**COL5A1 (Collagen type V alpha 1 chain) in Canis lupus [A0A8P0SNQ1]**

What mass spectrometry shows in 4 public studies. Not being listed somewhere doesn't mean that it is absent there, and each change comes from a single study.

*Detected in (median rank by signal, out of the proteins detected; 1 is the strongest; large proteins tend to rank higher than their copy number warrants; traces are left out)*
  bone: rank 18 of 110 (1 study)

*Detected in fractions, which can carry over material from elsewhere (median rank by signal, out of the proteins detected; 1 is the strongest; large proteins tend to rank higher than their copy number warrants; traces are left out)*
  adipose-derived mesenchymal stem cells, culture medium: rank 68 of 400 (1 study)
  MDCK cells, extracellular vesicles: rank 230 of 780 (1 study)

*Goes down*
  cancer-associated stroma vs matched normal stroma — laser-capture microdissected stroma of canine simple mammary carcinoma tissue — 2.6-fold (n=14)